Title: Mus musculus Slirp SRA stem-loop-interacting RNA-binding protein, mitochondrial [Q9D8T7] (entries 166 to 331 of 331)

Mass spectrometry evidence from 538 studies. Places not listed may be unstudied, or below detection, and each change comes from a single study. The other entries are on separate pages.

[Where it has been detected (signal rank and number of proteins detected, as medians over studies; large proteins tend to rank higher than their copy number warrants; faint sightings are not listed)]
* cytotoxic T cells | rank 3000 of 6600 (5 studies, 1700 to 3500)
* spleen T cells | rank 2200 of 3300 (1 study)
* γδT17 cells | rank 3000 of 6100 (1 study)
* LLC cells | rank 2800 of 5500 (1 study)
* spinal cord macrophages | rank 3500 of 8400 (1 study)
* cortical neurons (Mus musculus with West Nile virus) | rank 2700 of 4800 (1 study)
* calvaria | rank 2600 of 4600 (1 study)
* bone marrow-derived macrophages | rank 3000 of 6300 (6 studies, 1600 to 4000)
* subcutaneous adipose tissue | rank 3000 of 6200 (2 studies, 2500 to 3600)
* Hoxb8-derived neutrophils | rank 2400 of 3900 (1 study)
* subcutaneous white adipose tissue | rank 3200 of 6900 (2 studies, 3000 to 3400)
* Paneth cells | rank 2600 of 4600 (1 study)
* cultured hippocampal neurons | rank 2600 of 4400 (1 study)
* Th2 cells | rank 3300 of 7200 (2 studies, 1700 to 4900)
* microglia | rank 3000 of 5800 (7 studies, 2000 to 3800)
* muscle stem cells | rank 3200 of 6900 (1 study)
* MIN6 cells | rank 2900 of 5600 (2 studies, 1200 to 4700)
* aorta | rank 2800 of 4800 (1 study)
* hippocampal CA pyramidal cell layer | rank 2500 of 3800 (1 study)
* CLU177 cells | rank 2600 of 4100 (1 study)
* Paneth cells (Mus musculus with Salmonella enterica) | rank 2800 of 4600 (1 study)
* pancreas | rank 3600 of 7400 (2 studies, 2800 to 4400)
* peritoneal macrophages | rank 3500 of 6800 (1 study)
* marginal zone B cells | rank 3000 of 4900 (1 study)
* splenic marginal zone B cells | rank 3000 of 4900 (1 study)
* calvarial osteoblasts | rank 3000 of 4800 (1 study)
* primary neurons | rank 4200 of 9200 (1 study)
* bone marrow pro/pre-B cells | rank 2800 of 4200 (1 study)
* thalamus | rank 4100 of 8800 (1 study)
* preosteoclasts | rank 3300 of 5600 (1 study)
* striatum | rank 3600 of 6700 (4 studies, 1800 to 4800)
* gastric epithelial cells | rank 2900 of 4400 (1 study)
* pancreatic islets | rank 3800 of 7200 (4 studies, 2800 to 4100)
* cortical cultures | rank 3000 of 4200 (1 study)
* thymus | rank 4100 of 7900 (2 studies, 4000 to 4200)
* embryo head | rank 4000 of 7400 (1 study)
* late 1-cell embryo | rank 3500 of 5200 (2 studies, 3300 to 3700)
* glomeruli | rank 4800 of 9700 (1 study)
* lung | rank 3900 of 6300 (8 studies, middle half 2800 to 4600)
* B16 cells | rank 3700 of 5600 (1 study)
* prefrontal cortex | rank 3900 of 6200 (3 studies, 2400 to 3900)
* NSC-34 cells | rank 4000 of 6300 (1 study)
* spleen B cells | rank 3900 of 5900 (2 studies, 3700 to 4100)
* N9 microglia | rank 4300 of 6300 (1 study)
* B cells | rank 4600 of 6800 (2 studies, 4000 to 5200)
* B16-F10 cells | rank 4800 of 7400 (1 study)
* kidney glomerulus | rank 5600 of 8800 (1 study)

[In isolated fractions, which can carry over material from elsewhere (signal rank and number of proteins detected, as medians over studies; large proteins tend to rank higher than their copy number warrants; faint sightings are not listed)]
* RAW264.7 cells, phagosomes | rank 160 of 2800 (1 study)
* kidney, nuclear extract | rank 490 of 7200 (1 study)
* GT1-7 cells, mitochondria | rank 410 of 3400 (1 study)
* heart, mitochondria | rank 270 of 1400 (5 studies, 180 to 460)
* iKras PDAC cells, OOPS organic phase | rank 400 of 2600 (1 study)
* iKras PDAC cells, RNA-bound proteins (OOPS interface) | rank 370 of 2200 (1 study)
* cortical neuron soma, soma | rank 640 of 5800 (1 study)
* brown adipocytes, mitochondria | rank 530 of 3200 (1 study)
* kidney, mitochondria | rank 400 of 1600 (1 study)
* GT1-7 cells, light organelle pellet | rank 640 of 3500 (1 study)
* liver, nuclear extract | rank 980 of 6500 (1 study)
* brown adipose tissue, mitochondria | rank 670 of 2900 (2 studies, 120 to 1200)
* hepatic stellate cells, membranes | rank 880 of 3900 (1 study)
* small intestinal epithelial cells, membranes | rank 1200 of 6400 (1 study)
* heart, membranes | rank 940 of 3800 (2 studies, 420 to 1500)
* brain, mitochondria | rank 900 of 3100 (1 study)
* bone marrow, membranes | rank 1500 of 8500 (1 study)
* pluripotent stem cells, chromatin | rank 1200 of 5600 (1 study)
* embryonic stem cells, nucleus | rank 1400 of 6700 (1 study)
* cortical neuron neurites, neurites | rank 1200 of 4500 (1 study)
* embryonic stem cells, nuclear extract | rank 1100 of 3800 (1 study)
* liver, cytoplasm | rank 1900 of 6600 (1 study)

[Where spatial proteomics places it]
* mitochondrion | cortical neurons, liver, E14TG2a cells

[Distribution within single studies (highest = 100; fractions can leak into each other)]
* left ventricle 100, right ventricle 83, left atrium 32, right atrium 25
* kidney 100, lung 9, thymus 7, spleen 4
* blastocyst 100, late 1-cell embryo 51, 4-cell embryo 46, morula 45, down to MII oocytes 36
* BV-2 cells 100, cultured microglia 12, microglia 8
* kidney 100, liver 98, brain 47
* heart 100, stomach 90, kidney 84, skeletal muscle 77, down to gonadal adipose tissue 35
* fractions of 4T1 cells: motile vesicles 100, blebbisomes 87, 2800 g pellet 17, large extracellular vesicles 5, down to small extracellular vesicles 2

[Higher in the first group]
* LPS + IL-4 stimulation vs naive — primary B cells from mouse lymph nodes, activated in culture — 2.3x (n=3)
* activated vs naive — primary B cells from mouse lymph nodes — 2.2x (n=3)
* anti-CD40 + IL-4 (40 h) vs naive — B cells purified from lymph nodes of adult C57BL/6 mice — 2.3x (n=3)
* anti-IgM + IL-4 (40 h) vs naive — B cells purified from lymph nodes of adult C57BL/6 mice — 2.1x (n=3)
* blastocyst vs full-grown oocyte — blastocysts from C57BL/6J female x PWK/PhJ male mice, cultured in vitro from 8-cell embryos vs full-grown oocytes of C57BL/6J female mice — 7.5x (n=2)
* 12 weeks high-fat diet vs chow diet, in wild type — brown adipose tissue of mice — 1.9x (n=4)
* CD3/CD28 activation for 48 h vs non-stimulated, empty vector — primary CD4+ T cells from mice transduced with an empty vector — 1.8x (n=4)
* CD3/CD28 stimulation for 48 h vs not stimulated, Foxk1 knockout — CD8+ T cells from wild-type mice — 1.9x (n=4)
* Cstb knockout vs wild type — cerebellar synaptosomes of postnatal day 14 mice — 2.2x (n=5)
* ZNG1 mutant vs wild type, both with Beng50 — cultured mouse cells with mutant ZNG1 vs cultured mouse cells with wild-type ZNG1 — 1.7x (n=4)
* CYLD-deficient vs wild-type, day 3 of reprogramming — mouse embryonic fibroblasts and early iPSC colonies during reprogramming with Yamanaka factors — 1.7x (n=3)
* CYLD-deficient vs wild-type, day 4 of reprogramming — mouse embryonic fibroblasts and early iPSC colonies during reprogramming with Yamanaka factors — 1.6x (n=3)
* 96 h vs 0 h — mouse embryonic stem cell-derived gastruloids — 1.5x (n=3)
* Clpp knockout vs wild type — heart mitochondria isolated from 17-week-old mice — 1.5x (n=3)
* DEN-induced tumor vs saline-treated liver — mitochondria isolated from liver of adult C3H/HeJ mice — 2.5x (n=8)
* NPLC0393 vs no NPLC0393, both with CCl4 — liver of male C57BL/6 mice — 1.8x (n=3)
* liver-specific Lonp1 knockout vs wild type — liver of mice — 1.5x (n=3)
* Ndufs4 knockout vs non-targeting control — allograft tumors of mouse melanoma cells grown in C57BL/6 mice — 1.4x (n=4)
* 24 h activation with anti-CD3/CD28 vs resting, young mice — naive CD4+ T cells purified from spleens of mice — 2x (n=3)
* valinomycin with oleic acid vs valinomycin alone — mouse NIH-3T3 fibroblasts — quantified only in Valinomycin + oleic acid (n=3)
* early pachytene vs zygotene spermatocytes — sorted male germ cells from mouse testis — 3.3x (n=3)
* cold (5 °C) vs thermoneutral (30 °C), 3 weeks — subcutaneous white adipose tissue of male C57BL/6J mice — 3.5x (n=5)
* exercise training vs sedentary — triceps muscle of mice — 1.7x (n=5)

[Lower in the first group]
* Compound 27 Elovl1 inhibitor (5 days) vs vehicle — cytoplasmic fraction of bone marrow cells from INR leukemic mice co-cultured with bone marrow endothelial cells — 2x (n=3)
* sorafenib vs DMSO — C2C12 mouse myotubes — 1.7x (n=3)
* Usp30 knockout vs wild type, IL-2 maintained — in vitro activated cytotoxic T lymphocytes from mouse, maintained in IL-2 — 4.1x (n=4)
* Usp30 knockout vs wild type, both restimulated with anti-CD3 for 4.5 h — in vitro activated cytotoxic T lymphocytes from mouse, maintained in IL-2 — 3.6x (n=4)
* Usp30 knockout vs wild type, both restimulated with anti-CD3 for 4.5 h plus cycloheximide — in vitro activated cytotoxic T lymphocytes from mouse, maintained in IL-2 — 4.6x (n=4)
* Ssbp1 knockout vs control — ultrapure mitochondria isolated from hearts of 11-week-old mice — 2.3x (n=5)
* Ssbp1 knockout vs control — ultrapure mitochondria isolated from hearts of 17-week-old mice — 3.2x (n=5)
* Polrmt knockout vs control — Percoll-purified mitochondria from hearts of mice — 8.1x (n=9)
* Tfam knockout vs control — Percoll-purified mitochondria from hearts of mice — 13x (n=2)
* Lrpprc knockout vs control — Percoll-purified mitochondria from hearts of mice — quantified only in Lrpprc control (n=3)
* Twnk knockout vs control — Percoll-purified mitochondria from hearts of mice — 3.9x (n=3)
* Lrpprc knockout vs control at 7 weeks of age — Percoll-purified mitochondria from hearts of mice — 70x (n=4)
* Slirp knockout vs wild type — Percoll-purified heart mitochondria of 12-week-old C57BL/6N mice — quantified only in Wild type (n=5)
* day 4 neutrophils vs day 0 progenitors, control cells — neutrophils differentiated from mouse Hoxb8 cells for 4 days vs mouse Hoxb8 cell-derived progenitors, before differentiation — 3.2x (n=3)
* Pam3CSK4 (100 ng/mL, 6 h) vs untreated — immortalized bone-marrow-derived macrophages from mice — 2.1x (n=3)
* extracellular Kdo2-lipid A (1 ng/mL, 24 h) vs untreated — immortalized bone-marrow-derived macrophages from mice — 2x (n=3)
* transfected Kdo2-lipid A (1 ng/mL, 24 h) vs untreated — immortalized bone-marrow-derived macrophages from mice — 2.7x (n=3)
* Pam3CSK4 priming then transfected Kdo2-lipid A vs untreated — immortalized bone-marrow-derived macrophages from mice — 4x (n=3)
* Pam3CSK4 priming then transfected lipid IVa vs untreated — immortalized bone-marrow-derived macrophages from mice — 5.3x (n=3)
* unilateral ureteral obstruction vs sham operation — kidney of adult mice — 2x (n=5)
* IMT vs vehicle, both on a chow diet — liver tissue of adult male C57BL/6N mice on a chow diet — 3.5x (n=3)
* IMT vs vehicle, both on a high-fat diet — liver tissue of adult male C57BL/6N mice on a high-fat diet — 3.5x (n=3)
* IMT vs vehicle, both on a chow diet — ultrapure mitochondria isolated from liver of adult male C57BL/6N mice on a chow diet — 4.2x (n=3)
* IMT vs vehicle, both on a high-fat diet — ultrapure mitochondria isolated from liver of adult male C57BL/6N mice on a high-fat diet — 3.7x (n=3)
* 450 mOsm/l medium vs 350 mOsm/l control, both at 37 °C — quiescent primary lung fibroblasts from mice, grown to confluence in culture — 1.3x (n=2)
* Neisseria OMVs (50 µg/mL, 24 h) vs PBS — mouse macrophages in culture — 1.8x (n=3)
* valinomycin vs vehicle — mouse NIH-3T3 fibroblasts — quantified only in DMSO control (n=3)
* postnatal day 10 vs day 5 — oocytes isolated from mouse ovaries — 2.2x (n=6)
* 24 h 2D culture of primary hepatocytes vs whole liver — primary hepatocytes isolated from liver of adult male C57BL/6NTac mice and 2D-cultured vs liver of adult male C57BL/6NTac mice — 1.8x (n=8)
* Pkp2 conditional knockout vs control — right ventricle of mice — 1.8x (n=5)

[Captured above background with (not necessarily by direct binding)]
* UV cross-linked vs non-cross-linked, R6/2 model — RNA-bound peptides from brain cells of 12-week-old wild-type and R6/2 Huntington's disease model mice — 24x (n=5)
* EU-labelled vs no-EU control, 0 h of NANOG degradation — EU-RNA click-chemistry pull-downs from mouse embryonic stem cells — quantified only in EU 0 h (n=3)
* EU-labelled vs no-EU control, 2 h of NANOG degradation — EU-RNA click-chemistry pull-downs from mouse embryonic stem cells — quantified only in EU 2 h (n=3)
* PROX1 pull-down vs control IgG — anti-PROX1 and control IgG chromatin pull-downs from crosslinked nuclear extracts of liver of adult C57BL/6N mice — quantified only in PROX1 (n=4)
* UV-crosslinked vs non-crosslinked oligo-dT pull-down, normoxia — oligo-dT pull-downs of mRNA-bound proteins from mouse mIMCD-3 cells — 3.1x (n=4)
* UV-crosslinked vs non-crosslinked oligo-dT pull-down, hypoxia — oligo-dT pull-downs of mRNA-bound proteins from mouse mIMCD-3 cells — 6.5x (n=3)
* Biotin-pd7SK pull-down vs scrambled Biotin-scr control — streptavidin pull-downs with biotinylated RNA oligonucleotides from lysate of mouse NSC-34 cells — quantified only in 7SK pull-down (n=3)

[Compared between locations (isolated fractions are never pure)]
* MoVes vs small EVs — extracellular vesicles from mouse 4T1 breast cancer cells — 48x higher (n=3)
* MoVes vs large EVs — extracellular vesicles from mouse 4T1 breast cancer cells — 16x higher (n=3)
* isolated brain endothelial cells vs full brain tissue — Mus musculus — 1.9x lower (n=4)
* dorsal spinal cord vs dorsal root ganglia — Mus musculus — 2.4x higher (n=6)
* BFP-positive vs reporter-negative cells — FACS-sorted cells from mouse embryonic stem cell-derived gastruloids — 1.6x higher (n=3)
* heart vs skeletal muscle — Mus musculus — 1.8x higher (n=4)
* kidney vs brain — Mus musculus — 2.1x higher (n=2)
* kidney vs liver, ZT4 — Mus musculus nuclear extract — 2.4x higher (n=3)
* kidney vs liver, ZT7 — Mus musculus nuclear extract — 1.6x higher (n=3)
* left atrium vs left ventricle — heart tissue of mice — 2.8x lower (n=3)
* liver vs kidney — Mus musculus — 1.7x lower (n=4)
* liver vs brain — Mus musculus — 2x higher (n=2)
* lung vs kidney — Mus musculus — 11x lower (n=3)
* lung vs liver, ZT7 — Mus musculus nuclear extract — 3x lower (n=3)
* lung vs liver, ZT10 — Mus musculus nuclear extract — 4.2x lower (n=3)
* right atrium vs right ventricle — heart tissue of mice — 3.2x lower (n=3)
* epithelial cell-enriched fraction vs whole jejunum tissue — Mus musculus — 1.6x higher (n=9)
* exosomes vs parental cell lysate — Mus musculus T-cell blasts — quantified only in CD4 exosomes (n=3)
* TIS vs parental cell lysate — Mus musculus T-cell blasts — quantified only in CD8 TIS (n=3)

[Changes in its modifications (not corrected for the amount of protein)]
* S105 phosphorylation (Q9D8T7): chronic insulin vs untreated, both insulin-stimulated — mouse 3T3-L1 adipocytes differentiated in culture — 1.6x higher (n=4)
* S105 phosphorylation (Q9D8T7): dexamethasone vs untreated, both insulin-stimulated — mouse 3T3-L1 adipocytes differentiated in culture — 1.5x higher (n=4)
* S105 phosphorylation (Q9D8T7): dexamethasone vs untreated, both unstimulated — mouse 3T3-L1 adipocytes differentiated in culture — 1.7x higher (n=4)
* S105 phosphorylation (Q9D8T7): MEK inhibitor vs DMSO — mouse Ba/F3 pro-B cells expressing JAK2 V617F — 1.6x higher (n=4)
* S105 phosphorylation (Q9D8T7): Fgfr2 lacking exon 18 overexpression vs GFP — mouse NMuMG mammary epithelial cells stably expressing the indicated construct — 1.5x lower (n=4)
* T104 phosphorylation (Q9D8T7): dexamethasone vs untreated, both insulin-stimulated — mouse 3T3-L1 adipocytes differentiated in culture — 1.5x higher (n=4)
* T104 phosphorylation (Q9D8T7): TNF vs untreated, both insulin-stimulated — mouse 3T3-L1 adipocytes differentiated in culture — 1.9x higher (n=4)
* T104 phosphorylation (Q9D8T7): dexamethasone vs untreated, both unstimulated — mouse 3T3-L1 adipocytes differentiated in culture — 1.8x higher (n=4)
* T104 phosphorylation (Q9D8T7): LB100 vs control shRNA without drug, both after 3 h telomere uncapping at 37 °C — TRF2ts Trf2-/-;p53-/- mouse embryonic fibroblasts — 7.3x lower (n=3)
* T104 phosphorylation (Q9D8T7): CIDD-0150612 vs vehicle, both on a high-fat diet with insulin challenge — liver of mice — 2.1x lower (n=9)